## Staphylococcus aureus SAUSA300_0377 Putative lipoprotein

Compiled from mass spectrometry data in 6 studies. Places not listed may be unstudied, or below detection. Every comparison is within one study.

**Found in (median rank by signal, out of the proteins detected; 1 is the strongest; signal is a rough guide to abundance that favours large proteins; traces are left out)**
  cultured cells	rank 590 of 1400 (6 studies, 380 to 950)

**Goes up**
  secreted proteins from Staphylococcus aureus USA300 LAC cultures grown in TSB; 16 h vs 3 h of growth: 1.5× (n=4)

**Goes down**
  Staphylococcus aureus JE2 (MRSA) cultures grown on agar; growth in milk vs growth on BHI: 2.2× (n=5)
  Staphylococcus aureus JE2 (MRSA) cultures grown on agar; growth in milk vs growth on bovine serum: 1.8× (n=5)